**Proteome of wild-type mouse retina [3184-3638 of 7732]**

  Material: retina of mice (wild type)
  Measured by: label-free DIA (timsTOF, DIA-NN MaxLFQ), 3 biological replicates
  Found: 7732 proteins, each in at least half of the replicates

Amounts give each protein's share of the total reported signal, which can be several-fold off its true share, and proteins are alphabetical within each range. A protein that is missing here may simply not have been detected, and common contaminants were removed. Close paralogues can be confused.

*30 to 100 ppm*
gene	name
Acads	Short-chain specific acyl-CoA dehydrogenase, mitochondrial
Acap2	Arf-GAP with coiled-coil, ANK repeat and PH domain-containing protein 2
Acbd6	Acyl-CoA-binding domain-containing protein 6
Ace2	Angiotensin-converting enzyme 2
Adam10	Disintegrin and metalloproteinase domain-containing protein 10
Adar	Double-stranded RNA-specific adenosine deaminase
Adgrl1	Adhesion G protein-coupled receptor L1
Adpgk	ADP-dependent glucokinase
Adss2	Adenylosuccinate synthetase isozyme 2
Agap3	Arf-GAP with GTPase, ANK repeat and PH domain-containing protein 3
Agk	Acylglycerol kinase, mitochondrial
Agpat1	1-acyl-sn-glycerol-3-phosphate acyltransferase alpha
Ak5	Adenylate kinase isoenzyme 5
Akt1s1	Proline-rich AKT1 substrate 1
Aldh4a1	Delta-1-pyrroline-5-carboxylate dehydrogenase, mitochondrial
Amacr	Alpha-methylacyl-CoA racemase
Ankrd17	Ankyrin repeat domain-containing protein 17
Anks1a	Ankyrin repeat and SAM domain-containing protein 1A
Ap1s2	AP-1 complex subunit sigma-2
Araf	Serine/threonine-protein kinase A-Raf
Arhgap24	Rho GTPase-activating protein 24
Arhgap44	Rho GTPase-activating protein 44
Arhgdib	Rho GDP-dissociation inhibitor 2
Arid1a	AT-rich interactive domain-containing protein 1A
Arih2	E3 ubiquitin-protein ligase ARIH2
Arvcf	Splicing regulator ARVCF
Asap2	Arf-GAP with SH3 domain, ANK repeat and PH domain-containing protein 2
Atcay	Caytaxin
Atg5	Autophagy protein 5
Atl1	Atlastin-1
Bag2	BAG family molecular chaperone regulator 2
Bcap29	B-cell receptor-associated protein 29
Bcl2l1	Bcl-2-like protein 1
Bcl7c	B-cell CLL/lymphoma 7 protein family member C
Bgn	Biglycan
Blvrb	Flavin reductase (NADPH)
Bola2	BolA-like protein 2
Bpnt2	Golgi-resident adenosine 3',5'-bisphosphate 3'-phosphatase
Brsk2	Serine/threonine-protein kinase BRSK2
Cacnb3	Voltage-dependent L-type calcium channel subunit beta-3
Cactin	Splicing factor Cactin
Capg	Macrophage-capping protein
Capn2	Calpain-2 catalytic subunit
Card19	Caspase recruitment domain-containing protein 19
Casc3	Protein CASC3
Cast	Calpastatin
Cbln1	Cerebellin-1
Ccdc117	Coiled-coil domain-containing protein 117
Ccdc136	Coiled-coil domain-containing protein 136
Ccdc6	Coiled-coil domain-containing protein 6
Ccm2	Cerebral cavernous malformations protein 2 homolog
Cd2ap	CD2-associated protein
Cd9	CD9 antigen
Cdc16	Cell division cycle protein 16 homolog
Cdc37l1	Hsp90 co-chaperone Cdc37-like 1
Cdc73	Parafibromin
Celf3	CUGBP Elav-like family member 3
Cep170b	Centrosomal protein of 170 kDa protein B
Cers4	Ceramide synthase 4
Chkb	Choline/ethanolamine kinase
Chm	Rab proteins geranylgeranyltransferase component A 1
Chmp5	Charged multivesicular body protein 5
Chrna4	Neuronal acetylcholine receptor subunit alpha-4
Clcn6	H(+)/Cl(-) exchange transporter 6
Clmn	Calmin
Cmc2	COX assembly mitochondrial protein 2 homolog
Cmtr1	Cap-specific mRNA (nucleoside-2'-O-)-methyltransferase 1
Cnot7	CCR4-NOT transcription complex subunit 7
Cnpy4	Protein canopy homolog 4
Cntn4	Contactin-4
Cntnap1	Contactin-associated protein 1
Coa6	Cytochrome c oxidase assembly factor 6 homolog
Coasy	Bifunctional coenzyme A synthase
Cobll1	Cordon-bleu protein-like 1
Cog4	Conserved oligomeric Golgi complex subunit 4
Col11a1	Collagen alpha-1(XI) chain
Comtd1	Catechol O-methyltransferase domain-containing protein 1
Cpq	Carboxypeptidase Q
Cpsf2	Cleavage and polyadenylation specificity factor subunit 2
Cpsf4	Cleavage and polyadenylation specificity factor subunit 4
Crlf3	Cytokine receptor-like factor 3
Csnk1e	Casein kinase I isoform epsilon
Cstf3	Cleavage stimulation factor subunit 3
Ctps2	CTP synthase 2
Ctsl	Procathepsin L
Ctsz	Cathepsin Z
Cttnbp2nl	CTTNBP2 N-terminal-like protein
Cux1	Homeobox protein cut-like 1
Cxxc1	CXXC-type zinc finger protein 1
Daam1	Disheveled-associated activator of morphogenesis 1
Dbt	Lipoamide acyltransferase component of branched-chain alpha-keto acid dehydrogenase complex, mitochondrial
Dcaf5	DDB1- and CUL4-associated factor 5
Derpc	Decreased expression in renal and prostate cancer protein
Dhrs7	Dehydrogenase/reductase SDR family member 7
Dnaja3	DnaJ homolog subfamily A member 3, mitochondrial
Dnajc19	Mitochondrial import inner membrane translocase subunit TIM14
Dnajc3	DnaJ homolog subfamily C member 3
Dpm3	Dolichol-phosphate mannosyltransferase subunit 3
Dpp7	Dipeptidyl peptidase 2
Dut	Deoxyuridine 5'-triphosphate nucleotidohydrolase
Dync2h1	Cytoplasmic dynein 2 heavy chain 1
Dynlt3	Dynein light chain Tctex-type 3
E2f4	Transcription factor E2F4
Ece1	Endothelin-converting enzyme 1
Ech1	Delta(3,5)-Delta(2,4)-dienoyl-CoA isomerase, mitochondrial
Efl1	Elongation factor-like GTPase 1
Ehd1	EH domain-containing protein 1
Ehd4	EH domain-containing protein 4
Ehmt2	Histone-lysine N-methyltransferase EHMT2
Eif2b2	Translation initiation factor eIF2B subunit beta
Eif2b4	Translation initiation factor eIF2B subunit delta
Eif4ebp2	Eukaryotic translation initiation factor 4E-binding protein 2
Elavl2	ELAV-like protein 2
Emc3	ER membrane protein complex subunit 3
Emc4	ER membrane protein complex subunit 4
Emc8	ER membrane protein complex subunit 8
Eml1	Echinoderm microtubule-associated protein-like 1
Enpp5	Ectonucleotide pyrophosphatase/phosphodiesterase family member 5
Erap1	Endoplasmic reticulum aminopeptidase 1
Evl	Ena/VASP-like protein
Exoc4	Exocyst complex component 4
Fah	Fumarylacetoacetase
Fam193a	Protein FAM193A
Fam234b	Protein FAM234B
Fam76b	Protein FAM76B
Fat3	Protocadherin Fat 3
Fbln5	Fibulin-5
Fcsk	L-fucose kinase
Fkbp10	Peptidyl-prolyl cis-trans isomerase FKBP10
Fkbp15	FK506-binding protein 15
Fnta	Protein farnesyltransferase/geranylgeranyltransferase type-1 subunit alpha
Folh1	Glutamate carboxypeptidase 2
Fscn2	Fascin-2
Fundc1	FUN14 domain-containing protein 1
Gabrb3	Gamma-aminobutyric acid receptor subunit beta-3
Gdpd5	Glycerophosphodiester phosphodiesterase domain-containing protein 5
Gfm1	Elongation factor G, mitochondrial
Gga3	ADP-ribosylation factor-binding protein GGA3
Ggct	Gamma-glutamylcyclotransferase
Gipc1	PDZ domain-containing protein GIPC1
Gkap1	G kinase-anchoring protein 1
Glb1	Beta-galactosidase
Gldc	Glycine dehydrogenase (decarboxylating), mitochondrial
Glra3	Glycine receptor subunit alpha-3
Gltp	Glycolipid transfer protein
Gmppa	Mannose-1-phosphate guanylyltransferase regulatory subunit alpha
Gosr1	Golgi SNAP receptor complex member 1
Gria3	Glutamate receptor 3
Gria4	Glutamate receptor 4
Grid1	Glutamate receptor ionotropic, delta-1
Grm2	Metabotropic glutamate receptor 2
Gsk3a	Glycogen synthase kinase-3 alpha
Gspt2	Eukaryotic peptide chain release factor GTP-binding subunit ERF3B
Gss	Glutathione synthetase
Gtf3c4	General transcription factor 3C polypeptide 4
Gtf3c5	General transcription factor 3C polypeptide 5
H2-D1	H-2 class I histocompatibility antigen, D-B alpha chain
Hacd2	Very-long-chain (3R)-3-hydroxyacyl-CoA dehydratase 2
Hccs	Holocytochrome c-type synthase
Herc4	Probable E3 ubiquitin-protein ligase HERC4
Hint3	Adenosine 5'-monophosphoramidase HINT3
Hmga2	High mobility group protein HMGI-C
Homer1	Homer protein homolog 1
Hs2st1	Heparan sulfate 2-O-sulfotransferase 1
Hspbp1	Hsp70-binding protein 1
Ift43	Intraflagellar transport protein 43 homolog
Il1rap	Interleukin-1 receptor accessory protein
Ints1	Integrator complex subunit 1
Isyna1	Inositol-3-phosphate synthase 1
Itpk1	Inositol-tetrakisphosphate 1-kinase
Jam2	Junctional adhesion molecule B
Kdm1a	Lysine-specific histone demethylase 1A
Kdr	Vascular endothelial growth factor receptor 2
Kiaa1549	UPF0606 protein KIAA1549
Kiaa1671	Uncharacterized protein KIAA1671
Kin	DNA/RNA-binding protein KIN17
Klf12	Krueppel-like factor 12
Kng1	Kininogen-1
Krr1	KRR1 small subunit processome component homolog
Lage3	EKC/KEOPS complex subunit Lage3
Lamb2	Laminin subunit beta-2
Larp1	La-related protein 1
Larp4b	La-related protein 4B
Larp7	La-related protein 7
Lclat1	Lysocardiolipin acyltransferase 1
Ldb1	LIM domain-binding protein 1
Lhpp	Phospholysine phosphohistidine inorganic pyrophosphate phosphatase
Lpcat2	Lysophosphatidylcholine acyltransferase 2
Lrtm1	Leucine-rich repeat and transmembrane domain-containing protein 1
Lysmd1	LysM and putative peptidoglycan-binding domain-containing protein 1
Maip1	m-AAA protease-interacting protein 1, mitochondrial
Map7d1	MAP7 domain-containing protein 1
Map7d2	MAP7 domain-containing protein 2
Mapk8	Mitogen-activated protein kinase 8
Mark3	MAP/microtubule affinity-regulating kinase 3
Mcam	Cell surface glycoprotein MUC18
Mcm3ap	Germinal-center associated nuclear protein
Mdga2	MAM domain-containing glycosylphosphatidylinositol anchor protein 2
Mdp1	Magnesium-dependent phosphatase 1
Meaf6	Chromatin modification-related protein MEAF6
Med23	Mediator of RNA polymerase II transcription subunit 23
Mef2a	Myocyte-specific enhancer factor 2A
Mettl14	N(6)-adenosine-methyltransferase non-catalytic subunit METTL14
Mical1	[F-actin]-monooxygenase MICAL1
Morf4l1	Mortality factor 4-like protein 1
Mrps22	Small ribosomal subunit protein mS22
Mrps28	Small ribosomal subunit protein bS1m
Mtcl1	Microtubule cross-linking factor 1
Mtmr3	Phosphatidylinositol-3,5-bisphosphate 3-phosphatase MTMR3
Mturn	Maturin
Mvd	Diphosphomevalonate decarboxylase
Myh14	Myosin-14
Myh3	Myosin-3
Nanp	N-acylneuraminate-9-phosphatase
Ncbp2	Nuclear cap-binding protein subunit 2
Nck1	SH2/SH3 adapter protein Nck1
Ncoa1	Nuclear receptor coactivator 1
Ncor2	Nuclear receptor corepressor 2
Ndufs5	NADH dehydrogenase [ubiquinone] iron-sulfur protein 5
Ndufv3	NADH dehydrogenase [ubiquinone] flavoprotein 3, mitochondrial
Nfatc2ip	NFATC2-interacting protein
Nfs1	Cysteine desulfurase
Nhlrc2	NHL repeat-containing protein 2
Nipbl	Nipped-B-like protein
Nol3	Nucleolar protein 3
Nploc4	Nuclear protein localization protein 4 homolog
Nqo1	NAD(P)H dehydrogenase [quinone] 1
Nr3c1	Glucocorticoid receptor
Nrxn2	Neurexin-2
Nsun2	RNA cytosine C(5)-methyltransferase NSUN2
Nt5c3a	Cytosolic 5'-nucleotidase 3A
Nudcd2	NudC domain-containing protein 2
Nudcd3	NudC domain-containing protein 3
Nudt10/Nudt11	Diphosphoinositol polyphosphate phosphohydrolase 3-alpha
Nufip2	FMR1-interacting protein NUFIP2
Nup107	Nuclear pore complex protein Nup107
Nup133	Nuclear pore complex protein Nup133
Nup37	Nucleoporin Nup37
Nup88	Nuclear pore complex protein Nup88
Nxnl1	Nucleoredoxin-like protein 1
Ogfr	Opioid growth factor receptor
Os9	Protein OS-9
Osbpl9	Oxysterol-binding protein-related protein 9
Otud6b	Deubiquitinase OTUD6B
Otx2	Homeobox protein OTX2
Pacsin3	Protein kinase C and casein kinase II substrate protein 3
Pak1	Serine/threonine-protein kinase PAK 1
Pbx3	Pre-B-cell leukemia transcription factor 3
Pcdh15	Protocadherin-15
Pcm1	Pericentriolar material 1 protein
Pde12	2',5'-phosphodiesterase 12
Pdlim1	PDZ and LIM domain protein 1
Pdlim3	PDZ and LIM domain protein 3
Pdpn	Podoplanin
Pelp1	Proline-, glutamic acid- and leucine-rich protein 1
Pes1	Pescadillo homolog
Pgap1	GPI inositol-deacylase
Phgdh	D-3-phosphoglycerate dehydrogenase
Pip4p1	Type 1 phosphatidylinositol 4,5-bisphosphate 4-phosphatase
Plcg1	1-phosphatidylinositol 4,5-bisphosphate phosphodiesterase gamma-1
Plch1	1-phosphatidylinositol 4,5-bisphosphate phosphodiesterase eta-1
Plch2	1-phosphatidylinositol 4,5-bisphosphate phosphodiesterase eta-2
Plekha6	Pleckstrin homology domain-containing family A member 6
Plekhb1	Pleckstrin homology domain-containing family B member 1
Plekhf2	Pleckstrin homology domain-containing family F member 2
Plppr3	Phospholipid phosphatase-related protein type 3
Polr2h	DNA-directed RNA polymerases I, II, and III subunit RPABC3
Ppm1f	Protein phosphatase 1F
Ppp1r12b	Protein phosphatase 1 regulatory subunit 12B
Ppp1r1b	Protein phosphatase 1 regulatory subunit 1B
Prkag1	5'-AMP-activated protein kinase subunit gamma-1
Prkar1b	cAMP-dependent protein kinase type I-beta regulatory subunit
Prmt8	Protein arginine N-methyltransferase 8
Prodh	Proline dehydrogenase 1, mitochondrial
Prrc1	Protein PRRC1
Prrc2a	Protein PRRC2A
Psd3	PH and SEC7 domain-containing protein 3
Psmd8	26S proteasome non-ATPase regulatory subunit 8
Ptgfrn	Prostaglandin F2 receptor negative regulator
Ptpn23	Tyrosine-protein phosphatase non-receptor type 23
Ptpn9	Tyrosine-protein phosphatase non-receptor type 9
Ptpra	Receptor-type tyrosine-protein phosphatase alpha
Ptrhd1	Putative peptidyl-tRNA hydrolase PTRHD1
Purg	Purine-rich element-binding protein gamma
Q3TQI7	Splicing factor C9orf78 homolog
Q8K039	Uncharacterized protein KIAA1143 homolog
Q8VCE4	Uncharacterized protein C9orf40 homolog
Q8VE95	UPF0598 protein C8orf82 homolog
Qsox1	Sulfhydryl oxidase 1
Rab23	Ras-related protein Rab-23
Rab27b	Ras-related protein Rab-27B
Rab3gap1	Rab3 GTPase-activating protein catalytic subunit
Rabggta	Geranylgeranyl transferase type-2 subunit alpha
Rabl6	Rab-like protein 6
Rbm7	RNA-binding protein 7
Rcor1	REST corepressor 1
Reep2	Receptor expression-enhancing protein 2
Retreg2	Reticulophagy regulator 2
Retreg3	Reticulophagy regulator 3
Ric8b	Chaperone Ric-8B
Rnf181	E3 ubiquitin-protein ligase RNF181
Rorb	Nuclear receptor ROR-beta
Rrp1	Ribosomal RNA processing protein 1 homolog A
Rrp15	RRP15-like protein
S100a13	Protein S100-A13
Saal1	Protein SAAL1
Samd14	Sterile alpha motif domain-containing protein 14
Scly	Selenocysteine lyase
Sco2	Protein SCO2 homolog, mitochondrial
Sec11c	Signal peptidase complex catalytic subunit SEC11C
Sel1l	Protein sel-1 homolog 1
Selenof	Selenoprotein F
Sema4d	Semaphorin-4D
Sephs2	Selenide, water dikinase 2
Serpina1b	Alpha-1-antitrypsin 1-2
Sez6l2	Seizure 6-like protein 2
Sh2b1	SH2B adapter protein 1
Sh3kbp1	SH3 domain-containing kinase-binding protein 1
Shfl	Shiftless antiviral inhibitor of ribosomal frameshifting protein homolog
Slain2	SLAIN motif-containing protein 2
Slc12a6	Solute carrier family 12 member 6
Slc1a1	Excitatory amino acid transporter 3
Slc30a9	Proton-coupled zinc antiporter SLC30A9, mitochondrial
Slc35b2	Adenosine 3'-phospho 5'-phosphosulfate transporter 1
Slc8a3	Sodium/calcium exchanger 3
Snap23	Synaptosomal-associated protein 23
Snrnp27	U4/U6.U5 small nuclear ribonucleoprotein 27 kDa protein
Sp4	Transcription factor Sp4
Sparc	SPARC
Sqor	Sulfide:quinone oxidoreductase, mitochondrial
Sqstm1	Sequestosome-1
Sra1	Steroid receptor RNA activator 1
Srgap2	SLIT-ROBO Rho GTPase-activating protein 2
Stard9	StAR-related lipid transfer protein 9
Stx16	Syntaxin-16
Stx17	Syntaxin-17
Sugp1	SURP and G-patch domain-containing protein 1
Tada1	Transcriptional adapter 1
Taf7	Transcription initiation factor TFIID subunit 7
Tanc1	Protein TANC1
Tbc1d9b	TBC1 domain family member 9B
Tbp	TATA-box-binding protein
Tceal1	Transcription elongation factor A protein-like 1
Tcf25	Ribosome quality control complex subunit TCF25
Tcp11	T-complex protein 11
Tecpr1	Tectonin beta-propeller repeat-containing protein 1
Tenm4	Teneurin-4
Tfeb	Transcription factor EB
Tgm2	Protein-glutamine gamma-glutamyltransferase 2
Them6	Protein THEM6
Thoc3	THO complex subunit 3
Tigar	Fructose-2,6-bisphosphatase TIGAR
Timm23	Mitochondrial import inner membrane translocase subunit Tim23
Timm29	Mitochondrial import inner membrane translocase subunit Tim29
Tle5	TLE family member 5
Tmcc3	Transmembrane and coiled-coil domain protein 3
Tmem201	Transmembrane protein 201
Tmem87a	Transmembrane protein 87A
Tmub1	Transmembrane and ubiquitin-like domain-containing protein 1
Tp53bp1	TP53-binding protein 1
Traf3ip3	TRAF3-interacting JNK-activating modulator
Trim25	E3 ubiquitin/ISG15 ligase TRIM25
Trim3	Tripartite motif-containing protein 3
Ttc33	Tetratricopeptide repeat protein 33
Ttc8	Tetratricopeptide repeat protein 8
Tut7	Terminal uridylyltransferase 7
Txlna	Alpha-taxilin
Ubr3	E3 ubiquitin-protein ligase UBR3
Ugp2	UTP--glucose-1-phosphate uridylyltransferase
Uprt	Uracil phosphoribosyltransferase homolog
Usp11	Ubiquitin carboxyl-terminal hydrolase 11
Usp39	Ubiquitin carboxyl-terminal hydrolase 39
Vac14	Protein VAC14 homolog
Vamp8	Vesicle-associated membrane protein 8
Vax2	Ventral anterior homeobox 2
Vps45	Vacuolar protein sorting-associated protein 45
Vps51	Vacuolar protein sorting-associated protein 51 homolog
Vps52	Vacuolar protein sorting-associated protein 52 homolog
Vps8	Vacuolar protein sorting-associated protein 8 homolog
Washc2	WASH complex subunit 2
Washc3	WASH complex subunit 3
Wwox	WW domain-containing oxidoreductase
Xpo7	Exportin-7
Yju2	Splicing factor YJU2
Zfyve19	Abscission/NoCut checkpoint regulator
Znf326	DBIRD complex subunit ZNF326
Znf609	Zinc finger protein 609
Znf629	Zinc finger protein 629
Zpr1	Zinc finger protein ZPR1

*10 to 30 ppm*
symbol	name
Aars2	Alanine--tRNA ligase, mitochondrial
Angel2	Protein angel homolog 2
Anpep	Aminopeptidase N
Arfrp1	ADP-ribosylation factor-related protein 1
Atn1	Atrophin-1
Bccip	BRCA2 and CDKN1A-interacting protein
Cacna2d4	Voltage-dependent calcium channel subunit alpha-2/delta-4
Cad	Multifunctional protein CAD
Chl1	Neural cell adhesion molecule L1-like protein
Cic	Protein capicua homolog
Col4a2	Collagen alpha-2(IV) chain
Csnk1g1	Casein kinase I isoform gamma-1
Cyb5d2	Neuferricin
Cyb5r1	NADH-cytochrome b5 reductase 1
Dab2ip	Disabled homolog 2-interacting protein
Dctpp1	dCTP pyrophosphatase 1
Dis3	Exosome complex exonuclease RRP44
Dmd	Dystrophin
Egfr	Epidermal growth factor receptor
Eif3d	Eukaryotic translation initiation factor 3 subunit D
Emc6	ER membrane protein complex subunit 6
Eml2	Echinoderm microtubule-associated protein-like 2
Gja1	Gap junction alpha-1 protein
Gnai1	Guanine nucleotide-binding protein G(i) subunit alpha-1
Gsta3	Glutathione S-transferase A3
Gstk1	Glutathione S-transferase kappa 1
Hmgcll1	3-hydroxy-3-methylglutaryl-CoA lyase, cytoplasmic
Hspa12b	Heat shock 70 kDa protein 12B
Hspg2	Basement membrane-specific heparan sulfate proteoglycan core protein
Irgm1	Immunity-related GTPase family M protein 1
Isoc2a	Isochorismatase domain-containing protein 2A
Map2k7	Dual specificity mitogen-activated protein kinase kinase 7
Naa50	N-alpha-acetyltransferase 50
Nacad	NAC-alpha domain-containing protein 1
Ndufaf5	Arginine-hydroxylase NDUFAF5, mitochondrial
Nectin2	Nectin-2
Nmt2	Glycylpeptide N-tetradecanoyltransferase 2
Nyx	Nyctalopin
Pcyox1l	Prenylcysteine oxidase 1-like
Pgghg	Protein-glucosylgalactosylhydroxylysine glucosidase
Phf5a	PHD finger-like domain-containing protein 5A
Pitrm1	Presequence protease, mitochondrial
Pla2g15	Lysosomal phospholipase A and acyltransferase
Pogz	Pogo transposable element with ZNF domain
Ppef2	Serine/threonine-protein phosphatase with EF-hands 2
Prmt7	Protein arginine N-methyltransferase 7
Prpf40b	Pre-mRNA-processing factor 40 homolog B
Rbbp6	E3 ubiquitin-protein ligase RBBP6
Rgr	RPE-retinal G protein-coupled receptor
Rpgrip1	X-linked retinitis pigmentosa GTPase regulator-interacting protein 1
Rrp1b	Ribosomal RNA processing protein 1 homolog B
Sft2d3	Vesicle transport protein SFT2C
Sgf29	SAGA-associated factor 29
Srrm3	Serine/arginine repetitive matrix protein 3
Syn3	Synapsin-3
Tbc1d13	TBC1 domain family member 13
Tdg	G/T mismatch-specific thymine DNA glycosylase
Tmem160	Transmembrane protein 160
Trip10	Cdc42-interacting protein 4
Tssc4	U5 small nuclear ribonucleoprotein TSSC4
Tst	Thiosulfate sulfurtransferase
Vtn	Vitronectin
Wiz	Protein Wiz
Yes1	Tyrosine-protein kinase Yes
Yipf4	Protein YIPF4
Znf652	Zinc finger protein 652